# TGGT1_234930 SAG-related sequence SRS43, Toxoplasma gondii

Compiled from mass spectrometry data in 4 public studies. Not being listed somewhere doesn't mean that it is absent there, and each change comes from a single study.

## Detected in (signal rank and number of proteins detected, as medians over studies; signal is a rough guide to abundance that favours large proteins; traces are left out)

  tachyzoites: no. 1500 of 4400 (3 studies, 1300 to 2600)

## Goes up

  Toxoplasma gondii GT1 tachyzoites purified from infected human foreskin fibroblast cultures; iron depletion (deferoxamine) vs control: 2x (n=3)
  Toxoplasma gondii tachyzoites (RH dKU80 background) complemented with TgPRO, grown in human fibroblasts and isolated; 1% oxygen vs 21% oxygen, in parasites with wild-type TgPRO: 1.6x (n=3)
  Toxoplasma gondii tachyzoites (RH dKU80 background) complemented with TgPRO, grown in human fibroblasts and isolated; 1% oxygen vs 21% oxygen, in parasites with RNA-binding-deficient TgPRO mutant: 1.3x (n=3)